Non-structural maintenance of chromosomes element 4 homolog A (NSMCE4A) in Homo sapiens

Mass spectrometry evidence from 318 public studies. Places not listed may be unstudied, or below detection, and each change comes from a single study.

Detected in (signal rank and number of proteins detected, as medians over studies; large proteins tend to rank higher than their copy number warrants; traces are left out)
• Flp-In T-REx 293 cells	rank 1800 of 8300 (1 study)
• LP-1 cells	rank 2100 of 8100 (1 study)
• cardiac organoids	rank 2100 of 6600 (1 study)
• OPM-2 cells	rank 2600 of 8100 (1 study)
• OV231 cells	rank 2500 of 7200 (1 study)
• hESC-derived organoids	rank 2500 of 7200 (1 study)
• vertebra bone marrow	rank 2200 of 5400 (1 study)
• vertebra	rank 2300 of 5700 (1 study)
• U937 cells	rank 2600 of 7300 (1 study)
• PEO1 cells	rank 2400 of 6300 (1 study)
• Merkel cell carcinoma xenograft tumor (Homo sapiens with Mus musculus)	rank 3100 of 11000 (1 study)
• iPSC-derived cardiomyocytes	rank 2800 of 8600 (2 studies, 280 to 5400)
• A549 cells (Homo sapiens with Human adenovirus C serotype 5)	rank 2300 of 5600 (1 study)
• HCT-15 cells	rank 2400 of 5900 (2 studies, 1700 to 3100)
• skeletal muscle fibers	rank 1800 of 3200 (1 study)
• OV81.2 cells	rank 2700 of 7200 (1 study)
• KYSE-270 cells	rank 3000 of 8300 (1 study)
• N/TERT-1 keratinocytes	rank 2800 of 6900 (1 study)
• pancreas	rank 2700 of 6200 (1 study)
• KM12 cells	rank 2800 of 6700 (1 study)
• OCI-Ly1 cells	rank 3000 of 7900 (1 study)
• CD4+ T cells	rank 3000 of 7700 (2 studies, 2700 to 3300)
• A549-ACE2 cells	rank 2700 of 6300 (1 study)
• H460 cells	rank 2800 of 6500 (1 study)
• pelvis bone marrow	rank 2600 of 5500 (1 study)
• PSN1 cells	rank 3400 of 8900 (1 study)
• A549-ACE2 cells (Homo sapiens with Severe acute respiratory syndrome coronavirus 2)	rank 2900 of 6300 (1 study)
• mobilized peripheral blood CD34+ cells	rank 3400 of 8300 (1 study)
• TIG-3 cells	rank 3000 of 6700 (1 study)
• SCaBER cells	rank 2700 of 5400 (1 study)
• 1BR3-hTERT cells	rank 3200 of 7400 (1 study)
• EGI-1 cells	rank 2900 of 5800 (1 study)
• trophectoderm-like cells	rank 3500 of 8600 (1 study)
• osteosarcoma cells	rank 3200 of 7100 (1 study)
• 1321N1 cells	rank 4000 of 11000 (1 study)
• HSC-6 cells	rank 2200 of 3200 (1 study)
• SEM cells	rank 3500 of 8100 (1 study)
• pelvis	rank 2900 of 5400 (1 study)
• A2780 cells	rank 3400 of 7600 (2 studies, 3400 to 3500)
• BeWo b30 cells	rank 2500 of 4000 (1 study)
• COR-L24 cells	rank 3600 of 8500 (1 study)
• giant cell tumor of bone cells	rank 3300 of 7000 (1 study)
• A549 cells (Homo sapiens with Influenza A virus)	rank 3700 of 8600 (3 studies, 3500 to 3700)
• leukemic stem/progenitor cells	rank 3500 of 7800 (1 study)
• EA.hy926 cells	rank 3500 of 7900 (2 studies, 3000 to 4100)
• NALM-6 cells	rank 3600 of 8100 (1 study)
• embryoid bodies	rank 3500 of 7200 (1 study)
• HMC3 cells	rank 3700 of 8100 (2 studies, 2100 to 5300)
• BE(2)-C cells	rank 3600 of 7400 (1 study)
• HMy2.C1R cells	rank 3600 of 7700 (1 study)
• T-REx-293 cells	rank 3900 of 8900 (1 study)
• induced pluripotent stem cells	rank 3700 of 7800 (12 studies, middle half 3000 to 4300)
• Jurkat cells	rank 3500 of 7100 (8 studies, middle half 3300 to 3800)
• OE33 cells	rank 3100 of 5500 (1 study)
• AMO-1 cells	rank 3000 of 5300 (1 study)
• CD8+ CAR-T cells	rank 3400 of 6400 (1 study)
• RH36 cells	rank 2800 of 4300 (1 study)
• neural stem cells	rank 3900 of 8400 (2 studies, 3500 to 4300)
• SH-SY5Y cells	rank 3900 of 8400 (9 studies, middle half 3400 to 4600)
• HEK293T cells	rank 3600 of 7200 (19 studies, middle half 2900 to 4200)
• KM12L4a cells	rank 3200 of 5600 (1 study)
• skin tumor	rank 3500 of 6500 (1 study)
• medulloblastoma	rank 3800 of 7700 (2 studies, 3600 to 3900)
• HAP1 cells	rank 3700 of 7100 (8 studies, middle half 3400 to 4500)
• AGS cells	rank 3100 of 5300 (3 studies, 2700 to 4300)
• TT cells	rank 3900 of 8100 (1 study)
• A549-hACE2 cells (Homo sapiens with Severe acute respiratory syndrome coronavirus 2)	rank 3600 of 6700 (1 study)
• prostate cancer cells	rank 4300 of 9600 (1 study)
• medulloblastoma tumor	rank 4000 of 8300 (1 study)
• SW620 cells	rank 3900 of 7900 (1 study)
• HepG2 cells	rank 3900 of 7800 (11 studies, middle half 3400 to 4300)
• HEK293 cells	rank 3700 of 7100 (27 studies, middle half 3200 to 4200)
• Ramos cells	rank 3600 of 6700 (2 studies, 3000 to 4200)
• IGROV1 cells	rank 3200 of 5200 (1 study)
• K562 cells	rank 3800 of 7300 (11 studies, middle half 3400 to 3900)
• SUM159PT cells	rank 3600 of 6400 (1 study)
• KBM-7 cells	rank 3900 of 7500 (1 study)
• LPS141 cells	rank 3600 of 6600 (1 study)
• iPSC-derived neurons	rank 4000 of 8100 (3 studies, 2200 to 5500)
• A549-hACE2 cells	rank 3600 of 6700 (1 study)
• iPSC-derived neural cells	rank 4100 of 8300 (1 study)
• MEL202 R625G-DEG cells	rank 4000 of 7900 (1 study)
• RC-K8 cells	rank 4000 of 7800 (1 study)
• MIA PaCa-2 cells	rank 3600 of 6500 (4 studies, 3500 to 4400)
• SW480 cells	rank 3800 of 7200 (6 studies, 2800 to 5300)
• RKO cells	rank 3800 of 7000 (3 studies, 2600 to 4400)
• T cells	rank 3200 of 4900 (2 studies, 3100 to 3300)
• HCT116 cells	rank 3800 of 6700 (13 studies, middle half 3300 to 4100)
• A375 cells	rank 3800 of 6800 (7 studies, 2800 to 4500)
• TEX cells	rank 3800 of 6800 (1 study)
• SK-MEL-28 cells	rank 4800 of 11000 (1 study)
• embryonic stem cells	rank 4200 of 8100 (4 studies, 3600 to 5500)
• LM2 cells	rank 4000 of 7400 (1 study)
• SU.86.86 cells	rank 4100 of 7900 (1 study)
• T-ALL cells	rank 4000 of 7500 (1 study)
• bone marrow mesenchymal stem cells	rank 3900 of 7100 (1 study)
• A549 cells	rank 4000 of 7300 (15 studies, middle half 3600 to 4600)
• DLD-1 cells	rank 4500 of 8900 (3 studies, 3900 to 4600)
• cervical squamous cell carcinoma cells	rank 3800 of 6300 (1 study)
• stem cell-derived islets	rank 3200 of 4700 (1 study)
• EBC-1 cells	rank 4000 of 7100 (1 study)
• MDA-MB-231 cells	rank 4600 of 9300 (4 studies, 3400 to 5900)
• LGG275 astrocytoma cells	rank 3500 of 5300 (1 study)
• fibroblasts	rank 4100 of 7500 (2 studies, 3300 to 4900)
• HEK293 Flp-In cells	rank 4400 of 8400 (1 study)
• JJN-3 cells	rank 4400 of 8400 (1 study)
• cancer cell lines	rank 4000 of 6900 (2 studies, 3400 to 4600)
• MEG-01 cells	rank 4100 of 7300 (2 studies, 4000 to 4200)
• A375R cells	rank 3600 of 5600 (1 study)
• LNCaP AI cells	rank 4000 of 6700 (1 study)
• HL-60 cells	rank 3700 of 5900 (1 study)
• DAOY cells	rank 4100 of 7000 (1 study)
• MM.1S cells	rank 4100 of 7000 (3 studies, 3700 to 4200)
• OVCAR-3 cells	rank 4600 of 8700 (2 studies, 3000 to 6200)
• SW1463 cells	rank 4600 of 8600 (1 study)
• lymphoma cell lines	rank 4700 of 9100 (1 study)
• PC-3 cells	rank 4500 of 8300 (2 studies, 3600 to 5400)
• cultured cancer cells	rank 4500 of 8300 (1 study)
• U2OS cells	rank 4300 of 7400 (5 studies, 3300 to 5000)
• SK-MEL-2 cells	rank 4000 of 6600 (1 study)
• SNU-C5 cells (Homo sapiens with Escherichia coli)	rank 4800 of 9100 (1 study)
• A431 cells	rank 4500 of 8000 (2 studies, 3800 to 5100)
• HaCaT cells	rank 4600 of 8400 (3 studies, 4400 to 4900)
• JeKo-1 cells	rank 3700 of 5500 (1 study)
• colorectal cancer organoids	rank 4000 of 6200 (1 study)
• MCF7 cells	rank 4500 of 7900 (8 studies, middle half 3900 to 4800)
• THP-1 cells	rank 4000 of 6200 (5 studies, 2400 to 4800)
• MOLT-4 cells	rank 4000 of 6100 (1 study)
• SNU-C5 cells	rank 4600 of 8000 (1 study)
• jejunal enteroids	rank 4200 of 6700 (1 study)
• peripheral blood mononuclear cells	rank 4000 of 5900 (3 studies, 1800 to 4400)
• Panc 10.05 cells	rank 3800 of 5500 (1 study)
• MAST109 cells	rank 4800 of 8700 (1 study)
• DU145 cells	rank 4100 of 6200 (2 studies)
• pluripotent stem cells	rank 3900 of 5600 (1 study)
• HT-1080 cells	rank 4800 of 8500 (2 studies, 4200 to 5400)
• Mast97 cells	rank 5000 of 8700 (1 study)
• K029A cells	rank 4400 of 6600 (1 study)
• MFM223 and MDA-MB-231 cells	rank 4500 of 6900 (1 study)
• Flp-In 293 cells	rank 4700 of 7700 (1 study)
• iPSC-derived neuronal cells	rank 4700 of 7600 (1 study)
• LNCaP cells	rank 4700 of 7600 (2 studies, 3900 to 5500)
• osteoblasts	rank 4500 of 7100 (1 study)
• gastric cancer cell lines	rank 4700 of 7500 (1 study)
• dermal microvascular endothelial cells	rank 4400 of 6700 (2 studies, 4300 to 4600)
• Huh7 cells	rank 4700 of 7400 (5 studies, 3800 to 6100)
• hTERT RPE-1 cells	rank 4800 of 7800 (2 studies)
• U-87 MG cells	rank 4800 of 7900 (2 studies, 4800 to 4900)
• SK-MEL-147 cells	rank 4900 of 8000 (1 study)
• H441 cells	rank 4800 of 7700 (2 studies, 4600 to 5000)
• A673 cells	rank 4400 of 6300 (1 study)
• lentoid bodies	rank 5100 of 8700 (1 study)
• BJ-5ta cells	rank 4400 of 6400 (1 study)
• LS180 cells	rank 5700 of 11000 (1 study)
• KCNR cells	rank 5200 of 8700 (1 study)
• iPSC-derived cardiac cells	rank 4600 of 6800 (1 study)
• NCI-H660 cells	rank 5400 of 9500 (1 study)
• NCI-H929 cells	rank 5200 of 8500 (1 study)
• foreskin fibroblasts	rank 4800 of 7200 (1 study)
• D283 Med cells	rank 5500 of 9600 (1 study)
• SW1990 cells	rank 4700 of 7000 (1 study)
• urothelial cells	rank 4900 of 7500 (1 study)
• MD55A3 cells	rank 5000 of 7700 (1 study)
• HT-29 cells	rank 5500 of 9100 (3 studies, 4000 to 5800)
• urothelial cells (Homo sapiens with BK polyomavirus)	rank 5000 of 7500 (1 study)
• fibroblasts (Homo sapiens with Murine respirovirus)	rank 4900 of 7300 (1 study)
• induced neurons	rank 5100 of 7600 (3 studies, 3900 to 6500)
• renal proximal tubular epithelial cells	rank 5000 of 7500 (1 study)
• renal proximal tubular epithelial cells (Homo sapiens with BK polyomavirus)	rank 5000 of 7500 (1 study)
• MCF10A cells	rank 5000 of 7400 (3 studies, 4600 to 6200)
• NCI-H1568 cells	rank 5000 of 7200 (1 study)
• endothelial colony forming cells	rank 5400 of 8300 (1 study)
• HFFF-TERT fibroblasts (Homo sapiens with Human betaherpesvirus 5)	rank 5300 of 7800 (1 study)
• NCI-H2030 cells	rank 5300 of 7900 (1 study)
• iPSC-derived macrophages	rank 5700 of 9100 (1 study)
• colorectal tumor	rank 6100 of 10000 (1 study)
• valve interstitial cells	rank 5300 of 7600 (1 study)
• PANC-1 cells	rank 5600 of 8200 (2 studies, 5300 to 5900)
• LS1034 cells	rank 5500 of 7900 (1 study)
• IMR-90 cells	rank 5800 of 8500 (1 study)
• kidney tubular epithelial cells	rank 6200 of 9200 (1 study)
• MDA-MB-468 cells	rank 6800 of 11000 (1 study)

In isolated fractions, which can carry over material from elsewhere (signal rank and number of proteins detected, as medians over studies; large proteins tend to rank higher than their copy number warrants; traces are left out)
• HEK293F cells, nucleus	rank 1500 of 5100 (1 study)

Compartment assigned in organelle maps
• nucleus	U2OS cells, NCI-H1975 cells, NCI-H2009 cells, NCI-H727 cells, liver, HEK293 cells, SGBS adipocytes, iNeurons
• nucleus, including speckles	HCC827 cells, MCF7 cells, U251 cells

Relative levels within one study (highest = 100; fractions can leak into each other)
• HCC1937 cells 100, HCC1599 cells 73, MDA-MB-453 cells 69, MDA-MB-231 cells 64, down to HCC2157 cells 46
• induced pluripotent stem cells 100, embryoid bodies 100, foreskin fibroblasts 56
• KYSE-270 cells 100, COR-L24 cells 72, TT cells 61, SU.86.86 cells 47
• induced pluripotent stem cells 100, HUVEC 42, iPSC-derived endothelial cells 35
• Jurkat cells 100, HEK293T cells 94, SK-N-AS cells 58, CAL-33 cells 49
• HepG2 cells 100, HLF cells 69, HuH-6 cells 62, HLE cells 61, down to SNU-182 cells 24
• fractions of neural stem cells: nucleus 100, whole 30, cytosol 24
• fractions of HEK293T cells: whole 100, microsomes 76, REEP5-positive ER membrane vesicles 50

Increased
• human HEK293 cells; Tim8b knockout vs wild type, both untreated: 1.5x (n=3)
• human HEK293 cells grown on galactose medium; HA-tagged Orf9b expression vs mock, in wild-type cells: 1.9x (n=4)
• human induced pluripotent stem cells 201B7 vs human dermal fibroblasts HDF1388 in culture; iPSC 201B7 vs parental dermal fibroblasts: 5.3x (n=3)
• human Ff-I01 iPSCs differentiated into hepatocyte-like cells in 2D culture; day 7 of differentiation vs day 0 iPSCs: 1.3x (n=3)
• human K029A melanoma cells; chronic BRAF-inhibitor resistant vs parental, both DMSO-treated: 1.7x (n=3)
• human LM3 hepatocellular carcinoma cells; MALAT1 knockdown vs negative control: quantified only in MALAT1 knockdown (n=3)
• early-stage non-small cell lung cancer tumours; large cell neuroendocrine carcinoma vs adenocarcinoma: 1.4x (n=10)
• human induced pluripotent stem cell-derived retinal pigment epithelium monolayers; 48 h after enzymatic dissociation vs undissociated monolayer: 1.4x (n=3)
• PMA-differentiated human THP-1 macrophages; MVA infection (12 h) vs mock-infected (12 h): 1.3x (n=2)

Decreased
• human 1BR3-hTERT immortalized fibroblasts; 6 Gy irradiation (48 h) vs untreated, in PBRM1 knockout cells: 1.6x (n=2)
• human 22Rv1 prostate cancer cells vs human RWPE-1 benign prostate epithelial cells; 22Rv1 prostate cancer cells vs benign RWPE-1 cells, both in MEM: 1.9x (n=3)
• human A549 lung adenocarcinoma cells; bleomycin (60 ug/mL, 72 h) vs DMSO control: 1.9x (n=5)
• human A549 lung adenocarcinoma cells; dexamethasone (1 µM, 48 h) vs untreated: 2.7x (n=4)
• primary B cells isolated from human peripheral blood and cultured; EBV infection (2 days) vs uninfected: 3.9x (n=3)
• primary B cells isolated from human peripheral blood and cultured; EBV infection (4 days) vs uninfected: 4.9x (n=3)
• primary B cells isolated from human peripheral blood and cultured; EBV infection (7 days) vs uninfected: 4x (n=3)
• primary B cells isolated from human peripheral blood and cultured; EBV infection (14 days) vs uninfected: 2.7x (n=3)
• primary B cells isolated from human peripheral blood and cultured; EBV infection (28 days) vs uninfected: 2.6x (n=3)
• 10-week cortical organoids differentiated from human induced pluripotent stem cells vs human induced pluripotent stem cells (UCLiOO017-A-1 line); cortical organoids (IDMA medium) vs undifferentiated iPSCs: quantified only in iPSC (n=3)
• human HCCLM3 hepatocellular carcinoma cells; TGFB1 (10 ng/mL, 48 h) vs untreated: 2.4x (n=3)
• human HCT116 cells; indisulam (24 h) vs DMSO: 1.5x (n=6)
• human HEK293T cells; chronic heat stress 39 °C for 4 days vs 37 °C, wild type: 1.6x (n=3)
• NP-40-insoluble fraction of human IMR90 lung fibroblasts; replicative senescent vs proliferative: 1.5x (n=4)
• NP-40-soluble fraction of human IMR90 lung fibroblasts; replicative senescent vs proliferative: 1.5x (n=4)
• NP-40-soluble fraction of human IMR90 lung fibroblasts; replicative senescent vs proliferative, both ATP-supplemented: 1.8x (n=4)
• proliferative early-passage human IMR90 lung fibroblasts; Inflachromene (5 days) vs untreated: 2.2x (n=3)
• proliferative early-passage human IMR90 lung fibroblasts; serum starvation (0.01% FBS, 1 day) vs complete medium: 1.8x (n=3)
• human IMR90 lung fibroblasts; replicative senescence vs proliferative cells: 1.8x (n=4)
• induced hepatocytes differentiated from human iPSCs in culture vs human induced pluripotent stem cells; induced hepatocytes vs iPSCs, both control: quantified only in iPSC control (n=5)
• human iPSC-derived cells carrying doxycycline-inducible NGN2, cultured feeder-free; day 7 of neuronal induction vs undifferentiated iPSCs: 1.7x (n=3)
• human iPSC-derived endothelial cells vs human induced pluripotent stem cells; iPSC-derived endothelial cells (day 21) vs undifferentiated iPSCs: 2.7x (n=3)
• human induced pluripotent stem cells differentiated into keratinocytes in culture; day 17 of differentiation vs day 0: 2x (n=5)
• human KOLF2.1J iPSCs differentiated into neurons in culture; day 14 of neuronal differentiation vs undifferentiated iPSCs: 1.7x (n=5)
• human KOLF2.1J iPSCs differentiated into neurons in culture; day 28 of neuronal differentiation vs undifferentiated iPSCs: 1.6x (n=5)
• human Ff-I01 iPSCs differentiated into hepatocyte-like cells in 2D culture; day 13 of differentiation vs day 0 iPSCs: 2x (n=3)
• human Ff-I01 iPSCs differentiated into hepatocyte-like cells in 2D culture; day 17 of differentiation vs day 0 iPSCs: 4x (n=2)
• human Ff-I01 iPSCs differentiated into hepatocyte-like cells in 2D culture; day 21 of differentiation vs day 0 iPSCs: 4.6x (n=3)
• human LNCaP prostate cancer cells vs human RWPE-1 benign prostate epithelial cells; LNCaP prostate cancer cells vs benign RWPE-1 cells, both in MEM: 1.7x (n=3)
• human LNCaP cells grown in charcoal-stripped serum medium; 10 nM R1881 vs ethanol vehicle: 2.4x (n=3)
• human MDA-MB-231 breast cancer cells; palbociclib (7 days) vs DMSO, in serum-containing medium: 2.8x (n=2)
• human MDA-MB-231 breast cancer cells; palbociclib (7 days) vs DMSO, serum-free medium for the last 24 h: 2.7x (n=3)
• human MDA-MB-231 triple-negative breast cancer cells; radioresistant vs parental (radiosensitive): 2x (n=3)
• human PANC-1 pancreatic cancer cells; RMC-7977 (168 h) vs DMSO: 1.6x (n=3)
• pancreatic cells differentiated in vitro from human embryonic stem cell line HUES8; day 59 duct-like organoids vs day 13 pancreatic progenitors: 1.6x (n=3)
• human ReNcell neural stem cells differentiated into neurons; day 8 vs day 0 of neuronal induction, 2D culture: 1.4x (n=2)
• human ReNcell neural stem cells differentiated into neurons; day 18 vs day 0 of neuronal induction, 2D culture: 1.7x (n=2)
• human RPE1 cells arrested in G1 with palbociclib; palbociclib 6 days vs 2 days: 1.5x (n=3)
• human SEM B-cell acute lymphoblastic leukemia cells carrying an auxin-inducible degron on CTCF; CTCF degradation by IAA (48 h) vs untreated: 1.3x (n=3)
• human SH-SY5Y neuroblastoma cells; FT671 vs DMSO, undifferentiated: 2.3x (n=3)
• human SH-SY5Y neuroblastoma cells; differentiation for 10 days vs undifferentiated, wild type: 2.5x (n=3)
• human SK-N-BE2 neuroblastoma cells; VZV infection (48 h) vs uninfected: 1.5x (n=12)

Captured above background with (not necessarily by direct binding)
• anti-Strep pull-downs from human HEK293 Flp-In T-REx cells inducibly expressing SH-tagged bait; SH-SZT2 pull-down (starved) vs SH-GFP pull-down: 69x (n=6)
• streptavidin pull-downs of biotinylated proteins from human RKO cells expressing TurboID-TRIM52 vs streptavidin pull-downs of biotinylated proteins from human RKO cells expressing TurboID-EGFP; TurboID-TRIM52 pull-down vs TurboID-EGFP pull-down, both with epoxomicin: 7.1x (n=3)
• Ni-NTA pull-downs of RNF4-TULIP2 constructs from human U2OS cells; RNF4-TULIP2 pull-down vs RNF4-TULIP2-ΔGG pull-down: quantified only in RNF4-TULIP2 (n=2)

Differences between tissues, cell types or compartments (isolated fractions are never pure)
• Homo sapiens CD4+ T cells; nucleus vs cytosol, resting cells: 4.7x higher (n=3)
• Homo sapiens; fibroblasts vs iPSCs: 1.8x lower (n=3)
• Homo sapiens foreskin fibroblasts; nuclear vs cytoplasmic fraction, mock-infected: quantified only in Nucleus mock (n=3)
• Homo sapiens HEK293F cells; nuclear fraction vs cytoplasmic fraction: quantified only in nucleus input (n=4)
• human HEK293T cells expressing cleavable epitope-tagged REEP5; microsomes vs cell lysate: 1.4x lower (n=3)
• Homo sapiens; HepG2 cells vs PH5CH hepatocytes: 1.6x higher (n=3)
• Homo sapiens; HUVECs vs iPSCs: 2.4x lower (n=3)
• sorted cells of the IDH1-mutant astrocytoma-derived line LGG275 after growth factor withdrawal; CD44-negative GLAST-negative oligodendrocyte-like cells vs CD44-positive GLAST-positive astrocyte-like cells: 2.2x higher (n=3)
• human neural stem cells; nucleus vs whole cell input: 3.2x higher (n=4)
• human neural stem cells; nucleus vs cytosol: 4x higher (n=4)

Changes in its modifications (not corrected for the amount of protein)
• S30 phosphorylation (Q9NXX6): human liver cancer cells; PIM3 overexpression vs control: 1.6x higher (n=3)
• S30 phosphorylation (Q9NXX6): human PANC-1 pancreatic carcinoma cells; vvDD-IL2 vaccinia virus infection vs mock: 1.3x higher (n=4)